## Homo sapiens Osteopetrosis-associated transmembrane protein 1 (OSTM1) [Q86WC4]

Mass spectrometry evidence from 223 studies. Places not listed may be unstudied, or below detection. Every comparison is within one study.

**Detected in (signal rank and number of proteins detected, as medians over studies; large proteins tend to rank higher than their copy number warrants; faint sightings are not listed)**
retinal pigment epithelium [no. 1400 of 7100 (1 study)]
SK-MEL-28 cells [no. 2400 of 11000 (1 study)]
THP-1 macrophages [no. 1800 of 5500 (3 studies, 1700 to 2900)]
mature monocyte-derived dendritic cells [no. 1500 of 3800 (1 study)]
iPSC-derived macrophages [no. 2100 of 6400 (2 studies, 1600 to 2500)]
monocyte-derived macrophages [no. 2000 of 5700 (6 studies, 1400 to 3100)]
IMR-90 cells [no. 2300 of 7500 (1 study)]
OCI-AML2 cells [no. 1500 of 2700 (1 study)]
iPSC-derived retinal pigment epithelium [no. 2600 of 7600 (1 study)]
OMM2.3 cells [no. 1800 of 3300 (1 study)]
stratum corneum [no. 1900 of 3500 (1 study)]
monocyte-derived mature dendritic cells (Homo sapiens with Human alphaherpesvirus 2) [no. 2100 of 3900 (1 study)]
valve interstitial cells [no. 2900 of 7600 (1 study)]
aortic endothelial cells [no. 3100 of 8600 (1 study)]
SK-MEL-2 cells [no. 2800 of 6600 (1 study)]
skin fibroblasts [no. 3000 of 7300 (2 studies, 2400 to 3500)]
iris [no. 1800 of 2800 (1 study)]
liver endothelial cells [no. 3200 of 8400 (1 study)]
HEL cells [no. 2600 of 5500 (1 study)]
cardiac endothelial cells [no. 3200 of 8400 (1 study)]
Huh7 cells [no. 3400 of 9100 (2 studies, 2300 to 4500)]
lung endothelial cells [no. 3300 of 8500 (1 study)]
monocyte-derived mature dendritic cells [no. 2200 of 3900 (1 study)]
iPSC-derived midbrain progenitor cells [no. 2900 of 6700 (1 study)]
dermal fibroblasts [no. 3100 of 7500 (2 studies, 2900 to 3400)]
microglia [no. 3100 of 7200 (1 study)]
blood outgrowth endothelial cells [no. 3400 of 8300 (1 study)]
glioblastoma primary cells [no. 2100 of 3200 (1 study)]
OMM2.5 cells [no. 2200 of 3400 (1 study)]
NB4 cells [no. 2300 of 3800 (1 study)]
thoracic aorta [no. 3100 of 6800 (1 study)]
K029A cells [no. 3100 of 6600 (1 study)]
kidney endothelial cells [no. 3500 of 8500 (1 study)]
iPSC-derived cardiomyocytes [no. 4000 of 11000 (1 study)]
mature monocyte-derived dendritic cells (Homo sapiens with human herpesvirus 2) [no. 2500 of 3800 (1 study)]
HUVEC [no. 3800 of 8500 (1 study)]
endothelial colony forming cells [no. 3800 of 8300 (1 study)]
Hs 578T cells [no. 3200 of 5800 (1 study)]
proximal tubular epithelial cells [no. 3300 of 6400 (1 study)]
monocyte-derived mature dendritic cells (Homo sapiens with Human alphaherpesvirus 1) [no. 2600 of 3900 (1 study)]
gingival fibroblasts (Homo sapiens with Human alphaherpesvirus 1) [no. 3000 of 5200 (1 study)]
fibroblasts [no. 3700 of 7600 (1 study)]
Panc-1 cells [no. 3600 of 6800 (4 studies, 3300 to 6000)]
brain endothelial cells [no. 4000 of 8500 (1 study)]
iPSC-derived midbrain dopaminergic neurons [no. 3600 of 6800 (2 studies, 3000 to 4100)]
MelJuSo cells [no. 3600 of 6700 (1 study)]
NCI-H2030 cells [no. 3900 of 7900 (1 study)]
kidney tubular epithelial cells [no. 4200 of 9200 (1 study)]
HEK293T cells [no. 3800 of 7100 (3 studies, 2300 to 4500)]
Ewing sarcoma cells [no. 3800 of 7300 (1 study)]
LX-2 cells [no. 3800 of 7300 (2 studies, 3400 to 4200)]
interventricular septum [no. 3300 of 5400 (1 study)]
N/TERT-1 keratinocytes [no. 3700 of 6900 (1 study)]
differentiated neural progenitor cells [no. 3500 of 5900 (1 study)]
SK-MEL-239 cells [no. 3100 of 4700 (1 study)]
LPS141 cells [no. 4200 of 8200 (1 study)]
A549 cells [no. 4100 of 8100 (5 studies, 2900 to 5400)]
THP-1 cells [no. 3500 of 5900 (4 studies, 1700 to 4100)]
luminal progenitor cells [no. 3500 of 5800 (1 study)]
MCF7 cells [no. 4200 of 8100 (2 studies, 3800 to 4600)]
fibroblasts (Homo sapiens with human cytomegalovirus) [no. 3800 of 6600 (1 study)]
HEK293 cells [no. 4300 of 8200 (11 studies, middle half 3700 to 4800)]
glioma stem cells [no. 4400 of 8500 (2 studies, 4100 to 4700)]
A549-ACE2 cells (Homo sapiens with Severe acute respiratory syndrome-related coronavirus) [no. 3300 of 4800 (1 study)]
SW620 cells [no. 4000 of 6800 (1 study)]
melanoma [no. 4100 of 7400 (2 studies, 3400 to 4900)]
HT-1080 cells [no. 4500 of 8900 (1 study)]
cortical organoids [no. 3400 of 4900 (1 study)]
fibroblasts (Homo sapiens with Human betaherpesvirus 5) [no. 4000 of 6900 (1 study)]
SW480 cells [no. 4300 of 7700 (4 studies, 2900 to 5900)]
K562 cells [no. 4200 of 7400 (8 studies, middle half 3800 to 4900)]
iPSC-derived microglia [no. 4000 of 6700 (2 studies, 3700 to 4300)]
synovial membrane [no. 4100 of 7000 (1 study)]
MRC-5 cells [no. 3800 of 5900 (1 study)]
blastocyst [no. 3800 of 5800 (1 study)]
DKFZ-BT66 cells [no. 3700 of 5700 (1 study)]
foreskin fibroblasts [no. 4700 of 8800 (1 study)]
MRC-5 cells (Homo sapiens with Simian adenovirus Y25 with Severe acute respiratory syndrome coronavirus 2) [no. 3800 of 5900 (1 study)]
BT-549 cells [no. 4300 of 7200 (2 studies, 3700 to 4800)]
embryoid bodies [no. 5000 of 9500 (1 study)]
SH-SY5Y cells [no. 4900 of 9400 (3 studies, 4000 to 6300)]
embryonic stem cells [no. 4600 of 8100 (2 studies, 3900 to 5400)]
neurons [no. 3900 of 5800 (1 study)]
induced neurons [no. 4900 of 8700 (2 studies, 4800 to 5000)]
HCT116 cells [no. 5200 of 9700 (2 studies, 4300 to 6200)]
WM239A cells [no. 4500 of 7200 (1 study)]
MV4-11 cells [no. 4600 of 7400 (3 studies, 3700 to 6200)]
cerebral organoids [no. 4700 of 7700 (2 studies, 4500 to 4800)]
hTERT RPE-1 cells [no. 4700 of 7800 (2 studies, 4400 to 5100)]
hepatic stellate cells [no. 4300 of 6400 (1 study)]
cardiac organoids [no. 4400 of 6600 (1 study)]
HepG2 cells [no. 4900 of 8200 (4 studies, 3800 to 5500)]
induced pluripotent stem cells [no. 4800 of 7900 (8 studies, middle half 4600 to 5200)]
1BR3-hTERT cells [no. 4700 of 7400 (1 study)]
renal proximal tubular epithelial cells [no. 4800 of 7500 (1 study)]
renal proximal tubular epithelial cells (Homo sapiens with BK polyomavirus) [no. 4700 of 7500 (1 study)]
Flp-In 293 cells [no. 4800 of 7700 (1 study)]
prefrontal cortex [no. 5100 of 8500 (1 study)]
NCI-H1975 cells [no. 4900 of 7900 (1 study)]
A549-hACE2 cells (Homo sapiens with Severe acute respiratory syndrome coronavirus 2) [no. 4600 of 6700 (1 study)]
iPSC-derived neurons [no. 4600 of 6600 (1 study)]
BT-20 cells [no. 5100 of 8100 (1 study)]
A549-hACE2 cells [no. 4700 of 6700 (1 study)]
SNU-C5 cells (Homo sapiens with Escherichia coli) [no. 5500 of 9100 (1 study)]
A-498 cells [no. 4900 of 7400 (1 study)]
PC-3 cells [no. 5200 of 8300 (2 studies, 4200 to 6200)]
MIA PaCa-2 cells [no. 4800 of 7000 (1 study)]
HAP1 cells [no. 5200 of 8100 (4 studies, 3000 to 5700)]
SNU-C5 cells [no. 5100 of 8000 (1 study)]
cholangiocytes [no. 5000 of 7500 (1 study)]
1321N1 cells [no. 6100 of 11000 (1 study)]
A375 cells [no. 5300 of 8100 (3 studies, 2400 to 5500)]
T-REx-293 cells [no. 5600 of 8900 (1 study)]
MCF7 and T47D cells [no. 5100 of 7400 (1 study)]
MDA-MB-231 cells [no. 5700 of 9300 (4 studies, 3300 to 6700)]
urothelial cells (Homo sapiens with BK polyomavirus) [no. 5100 of 7500 (1 study)]
A431 cells [no. 5300 of 7900 (1 study)]
U2OS cells [no. 5600 of 8800 (2 studies, 5100 to 6100)]
OPM-2 cells [no. 5400 of 8100 (1 study)]
ARPE-19 cells [no. 5500 of 8300 (1 study)]
OCI-Ly1 cells [no. 5500 of 7900 (1 study)]
colorectal tumor [no. 6200 of 10000 (1 study)]
Jurkat cells [no. 5700 of 8400 (3 studies, 4700 to 6200)]
A549 cells (Homo sapiens with Influenza A virus) [no. 5800 of 8800 (2 studies, 5700 to 5900)]
iPSC-derived dopaminergic neurons [no. 5800 of 8800 (1 study)]
NCI-H660 cells [no. 6100 of 9500 (1 study)]
lentoid bodies [no. 6000 of 8700 (1 study)]
MDA-MB-468 cells [no. 7200 of 11000 (1 study)]
LS180 cells [no. 7400 of 11000 (1 study)]

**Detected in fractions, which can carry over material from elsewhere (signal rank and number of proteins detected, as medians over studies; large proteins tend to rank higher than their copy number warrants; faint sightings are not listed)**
A549 cells, late endosomes (Homo sapiens with Influenza A virus) [no. 350 of 7200 (1 study)]
K562 cells, lysosomes [no. 310 of 3700 (1 study)]
HEK293T cells, lysosomes [no. 280 of 2700 (1 study)]
ARPE-19 cells, late endosomes [no. 300 of 2400 (1 study)]
metastatic melanoma tissue, extracellular vesicles [no. 550 of 6000 (1 study)]
SK-N-AS cells, plasma membrane [no. 570 of 4400 (1 study)]
OMM2.5 cells, extracellular vesicles [no. 470 of 1600 (1 study)]
K562 cells, mitochondria insoluble fraction [no. 620 of 2700 (1 study)]
K562 cells, lysosomal insoluble fraction [no. 840 of 3600 (1 study)]
ARPE-19 cells, early endosomes [no. 720 of 2600 (1 study)]
SK-N-BE(2)-C cells, plasma membrane [no. 1100 of 4900 (1 study)]
A549 cells, early endosomes (Homo sapiens with Influenza A virus) [no. 1400 of 7400 (1 study)]
NB-EBC1 cells, plasma membrane [no. 1500 of 5000 (1 study)]
NGP cells, plasma membrane [no. 1600 of 5500 (1 study)]
engineered vascular tissue, soluble extract [no. 2000 of 8100 (1 study)]

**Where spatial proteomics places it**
lysosome [MRC-5 cells, fibroblasts, HFFF2 cells, U2OS cells, liver, HEK293 cells, SGBS adipocytes, A549 cells]
Golgi apparatus, including endosome and lysosome [HCC827 cells, NCI-H322 cells, U251 cells]

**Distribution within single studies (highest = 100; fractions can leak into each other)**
central nervous system cancer cell lines 100, skin cancer cell lines 93, kidney cancer cell lines 74, urinary tract cancer cells 69, down to large intestine cancer cell lines 37
BT-549 cells 100, HCC1569 cells 42, MCF7 cells 40, LCC2 cells 40, down to SK-BR-3 cells 28
BT-549 cells 100, SUM185PE cells 57, HCC1937 cells 47, MDA-MB-231 cells 42, down to HCC2157 cells 24
SK-MEL-3 cells 100, G-361 cells 47, SK-MEL-1 cells 35, SH-4 cells 14, down to A375 cells 8
COG-LL-355h cells 100, TALL-104 cells 93, CCRF-HSB-2 cells 67, PF-382 cells 62, down to MHH-CALL-3 cells 26
SK-MEL-2 cells 100, LPS141 cells 58, NCI-H2030 cells 57, K562 cells 40, down to SK-MEL-147 cells 19
fractions of MDA-MB-231 cells: small extracellular vesicles 100, motile vesicles 99, blebbisomes 67, large extracellular vesicles 29

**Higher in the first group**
human A375 melanoma cells | gemcitabine (20 nM, 24 h) vs untreated | 1.7× (n=3)
BRAF-inhibitor-resistant human A375R melanoma cells selected with PLX4032 vs human A375 melanoma cells | BRAF-inhibitor-resistant A375R vs parental A375, both DMSO-treated | 1.5× (n=4)
human ASC/TERT1 adipose-derived mesenchymal stem cells carrying an empty vector | osteogenic induction for 14 days vs growth medium (day 0), mock control cells | 1.6× (n=3)
surgically resected breast tissue from patients with triple-negative breast cancer | triple-negative breast tumor vs matched adjacent non-tumor tissue | 2.3× (n=9)
human Calu-3 lung adenocarcinoma cells | alpha variant SARS-CoV-2 (7 days) vs not infected | 1.3× (n=3)
cultured human cells (FamC set) | Torin plus ATR inhibitor vs Torin alone | 1.5× (n=4)
cultured human cells (FamB set) | Torin plus ATR inhibitor vs Torin alone | 1.6× (n=4)
human HAP1 TAP2 knockout cells | IFNγ vs untreated, in TAP2 knockout cells | 2.3× (n=3)
human HCC827 lung adenocarcinoma cells | gefitinib-resistant HCC827/GR vs parental HCC827 | 6.2× (n=3)
human HEK293 wild-type cells | hypoxia (1% O2, 1 week) vs normoxia (21% O2) | 1.7× (n=3)
human HEK293T cells | chronic heat stress 39 °C for 4 days vs 37 °C, wild type | 1.8× (n=3)
human HEK293T cells | chronic heat stress 39 °C for 4 days vs 37 °C, Hsp90α knockout | 1.9× (n=3)
human HEK293T cells | chronic heat stress 39 °C for 4 days vs 37 °C, Hsp90β knockout | 1.6× (n=3)
CD34-positive hematopoietic stem cells from mobilized peripheral blood of healthy donors, expanded in vitro | 14 days on 2D polystyrene vs day 0 | 2.3× (n=4)
CD34-positive hematopoietic stem cells from mobilized peripheral blood of healthy donors, expanded in vitro | 14 days on 3D PDMS scaffolds vs day 0 | 2.7× (n=4)
human Huh7 hepatoma cells | MERS-CoV infection (24 h) vs mock | 1.4× (n=3)
H9 human embryonic stem cells differentiating into induced neurons by NGN2 induction | day 1 vs day 0 of neuronal differentiation | 1.4× (n=2)
H9 human embryonic stem cells differentiating into induced neurons by NGN2 induction | day 2 vs day 0 of neuronal differentiation | 1.3× (n=2)
H9 human embryonic stem cells differentiating into induced neurons by NGN2 induction | day 6 vs day 0 of neuronal differentiation | 1.4× (n=2)
H9 human embryonic stem cells differentiating into induced neurons by NGN2 induction | day 8 vs day 0 of neuronal differentiation | 1.5× (n=2); this study has 2 more such comparisons
human iPSC-derived cells carrying doxycycline-inducible NGN2, cultured feeder-free | day 7 of neuronal induction vs undifferentiated iPSCs | 1.8× (n=3)
human iPSC-derived cells carrying doxycycline-inducible NGN2, cultured feeder-free | day 14 of neuronal induction vs undifferentiated iPSCs | 2.6× (n=3)
human Ff-I01 iPSCs differentiated into hepatocyte-like cells in 2D culture | day 7 of differentiation vs day 0 iPSCs | 2× (n=3)
human Ff-I01 iPSCs differentiated into hepatocyte-like cells in 2D culture | day 9 of differentiation vs day 0 iPSCs | 2.2× (n=3)
human Ff-I01 iPSCs differentiated into hepatocyte-like cells in 2D culture | day 11 of differentiation vs day 0 iPSCs | 2.2× (n=3)
human Ff-I01 iPSCs differentiated into hepatocyte-like cells in 2D culture | day 13 of differentiation vs day 0 iPSCs | 2.5× (n=3); this study has 2 more such comparisons
human Jurkat T cells | activation for 6 h vs unstimulated | 2.2× (n=3)
human Jurkat T cells | activation for 18 h vs unstimulated | 2.5× (n=3)
lysosomes isolated by Lyso-IP from human K562 CRISPRi cells (total lysosomal extract) | MYLIP knockdown vs non-targeting control | 1.4× (n=3)
immortalized human KM155C25 skeletal muscle satellite cells | differentiation day 2 (48 h) vs proliferating myoblasts (day -1) | 1.4× (n=3)
immortalized human KM155C25 skeletal muscle satellite cells | differentiation day 3 (72 h) vs proliferating myoblasts (day -1) | 1.4× (n=3)
immortalized human KM155C25 skeletal muscle satellite cells | differentiation day 4 (96 h) vs proliferating myoblasts (day -1) | 1.3× (n=3)
human LNCaP cells grown in charcoal-stripped serum medium | 10 nM R1881 vs ethanol vehicle | 1.8× (n=3)
human LX2 hepatic stellate cells | A-83-01 vs no inhibitor, both with TGFb | 1.7× (n=3)
human MCF7 breast cancer cells | STARD7 shRNA knockdown vs control shRNA | 1.5× (n=3)
human MDA-MB-231 breast cancer cells | palbociclib (7 days) vs DMSO, in serum-containing medium | 1.7× (n=2)
human MDA-MB-231 breast cancer cells | palbociclib (7 days) vs DMSO, serum-free medium for the last 24 h | 1.7× (n=3)
Mel-167 circulating melanoma tumor cell line with doxycycline-inducible CTTN shRNA | doxycycline-induced CTTN knockdown vs uninduced | 1.7× (n=3)
surface proteins of human monocyte-derived macrophages differentiated in culture from CD14+ blood monocytes | interferon gamma (M1 polarisation) vs M-CSF-only control | 1.6× (n=2)
human PANC-1 pancreatic cancer cells | RMC-7977 (168 h) vs DMSO | 1.9× (n=3)
human pancreatic ductal adenocarcinoma cells | sotorasib plus JWJ-01-306 vs sotorasib alone (5 days) | 1.5× (n=3)
human PaTu-8902 pancreatic cancer cells | 500 nM brequinar (7 days) vs DMSO | 1.6× (n=3)
human PaTu-8902 pancreatic cancer cells | 5 uM brequinar (7 days) vs DMSO | 1.6× (n=3)
human SH-SY5Y neuroblastoma cells | differentiated vs undifferentiated, wild type | quantified only in Diff WT (n=3)
human SH-SY5Y neuroblastoma cells | retinoic acid in 10% FBS for 6 days vs undifferentiated | 4.2× (n=3)
human SH-SY5Y neuroblastoma cells | retinoic acid then retinoic acid plus TPA in 10% FBS for 6 days vs undifferentiated | 2.7× (n=3)
human SH-SY5Y neuroblastoma cells | retinoic acid then retinoic acid plus TPA in 3% FBS for 6 days vs undifferentiated | 2.6× (n=3)
human SH-SY5Y neuroblastoma cells | differentiation for 10 days vs undifferentiated, wild type | 2.5× (n=3)
full-thickness skin biopsies from leg wounds of healthy older adults | 2 days after wounding vs 1 day after wounding | 1.5× (n=14)
PMA-differentiated human THP-1 macrophages vs human THP-1 cells | PMA-differentiated M0 macrophages vs undifferentiated THP-1 monocytes | 3.7× (n=3)
human WERI-RB1 retinoblastoma cells | etoposide-resistant WERI-ETOR vs parental WERI-RB1 | 1.7× (n=5)
human WI-38 fibroblast cells | aging vs control | 1.8×

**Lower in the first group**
human 22Rv1 prostate cancer cells vs human RWPE-1 benign prostate epithelial cells | 22Rv1 prostate cancer cells vs benign RWPE-1 cells, both in MEM | 1.8× (n=3)
primary B cells isolated from human peripheral blood and cultured | EBV infection (4 days) vs uninfected | 2.3× (n=3)
primary B cells isolated from human peripheral blood and cultured | EBV infection (7 days) vs uninfected | 3.2× (n=3)
primary B cells isolated from human peripheral blood and cultured | EBV infection (14 days) vs uninfected | 3.1× (n=3)
primary B cells isolated from human peripheral blood and cultured | EBV infection (28 days) vs uninfected | 2.3× (n=3)
cultured human cells | STM METTL3 inhibitor vs DMSO | 1.7× (n=4)
human HEK293T cells | MG132 vs DMSO in cysteine-free medium | 2× (n=4)
lysosomes purified from human HEK293T cells | LYSET knockout vs wild type | 2.7× (n=3)
human induced pluripotent stem cells 201B7 vs human dermal fibroblasts HDF1388 in culture | iPSC 201B7 vs parental dermal fibroblasts | 3.5× (n=3)
human K029A melanoma cells | chronic BRAF-inhibitor resistant vs parental, both DMSO-treated | 3.1× (n=3)
lysosomes isolated by Lyso-IP from human K562 CRISPRi cells (total lysosomal extract) | ATP6V1E1 knockdown vs non-targeting control | 2× (n=3)
human ReNcell neural stem cells differentiated into neurons | day 8 vs day 0 of neuronal induction, 2D culture | 1.4× (n=2)
human ReNcell neural stem cells differentiated into neurons | day 3 vs day 0 of neuronal induction, 3D culture | 1.4× (n=2)
human ReNcell neural stem cells differentiated into neurons | day 8 vs day 0 of neuronal induction, 3D culture | 1.5× (n=2)
human induced pluripotent stem cell-derived retinal pigment epithelium monolayers | 12 h after enzymatic dissociation vs undissociated monolayer | 1.5× (n=3)
human induced pluripotent stem cell-derived retinal pigment epithelium monolayers | 48 h after enzymatic dissociation vs undissociated monolayer | 2.1× (n=3)
human RWPE-1 benign prostate epithelial cells | KSFM vs MEM culture medium in RWPE-1 cells | 1.9× (n=3)

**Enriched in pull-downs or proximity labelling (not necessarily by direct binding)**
streptavidin pull-downs of surface proximity-biotinylated proteins from human BLM melanoma cells | anti-PD-L1 proximity biotinylation pull-down vs IgG1 isotype control | 3.6× (n=3)
human 293T cells | organic solvent extraction followed by Ti4+-IMAC capture vs total cell lysate | quantified only in Ti4+-IMAC capture (n=3)
streptavidin pull-downs from human cells with doxycycline-induced NRAS Q61R expression after 14 days of senescence induction | 673A-Ald probe pull-down vs DMSO no-probe control | 2.7× (n=4)

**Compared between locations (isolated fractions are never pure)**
Homo sapiens A549 cells | late vs early endosomes, infected without amphotericin B | 6.3× higher (n=3)
Homo sapiens CD4+ T cells | membrane/organelle fraction vs cytosol, resting cells | 3.4× higher (n=3)
Homo sapiens | foreskin fibroblasts vs HS980 embryonic stem cells | 1.5× higher (n=3)

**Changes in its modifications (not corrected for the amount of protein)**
K321 ubiquitylation (GlyGly on lysine) (Q86WC4): left atrial appendage tissue of patients undergoing cardiac valve surgery | atrial fibrillation vs sinus rhythm | 2× higher (n=3)
S322 phosphorylation (Q86WC4): human RPE1 epithelial cells | DYRK1B-SFB overexpression (doxycycline, 36 h) vs DYRK1B control line | 1.7× higher (n=2)
S325 phosphorylation (Q86WC4): human retinal pigment epithelial cells | USP7 inhibitor (2 h) vs untreated | 1.3× lower (n=3)
S325 phosphorylation (Q86WC4): human RPE-1 retinal pigment epithelial cells | DYRK1A(WT)-SFB overexpression vs parental | 1.4× higher (n=4)
S325 phosphorylation (Q86WC4): human RPE-1 retinal pigment epithelial cells | kinase-dead DYRK1A(K188R)-SFB vs wild-type DYRK1A-SFB overexpression | 1.6× lower (n=4)
S325 phosphorylation (Q86WC4): human skin-derived mast cells cultured from skin | SCF (8 min) vs untreated | quantified only in SCF 8 min (n=3)
S325 phosphorylation (Q86WC4): human skin-derived mast cells cultured from foreskin tissue | SCF (8 min) vs untreated | quantified only in SCF 8 min (n=3)
S333 phosphorylation (Q86WC4): human 59M ovarian cancer cells | CT45 siRNA vs control siRNA, untreated | 4× higher (n=4)
S333 phosphorylation (Q86WC4): human cardiac myocytes (HCM) in culture | 10% serum (10 min) vs untreated | 18× lower (n=4)
S333 phosphorylation (Q86WC4): human ML-1 cells | 10% serum (10 min) vs untreated | 17× lower (n=4)
S333 phosphorylation (Q86WC4): human RPE1 epithelial cells | DYRK1B-SFB overexpression (doxycycline, 36 h) vs DYRK1B control line | 1.5× higher (n=2)
S333 phosphorylation (Q86WC4): human RPE-1 retinal pigment epithelial cells | DYRK1A(WT)-SFB overexpression vs parental | 1.6× higher (n=4)
S333 phosphorylation (Q86WC4): human RPE-1 retinal pigment epithelial cells | kinase-dead DYRK1A(K188R)-SFB vs wild-type DYRK1A-SFB overexpression | 2.1× lower (n=4)
T324 phosphorylation (Q86WC4): human OVCAR5 ovarian cancer cells | cisplatin for 24 h vs untreated, V5-CT45 cells | 2× higher (n=4)
T324 phosphorylation (Q86WC4): differentiated human SGBS adipocytes at day 12 vs human SGBS preadipocytes | differentiated adipocytes (solvent) vs preadipocytes | 1.7× higher (n=4)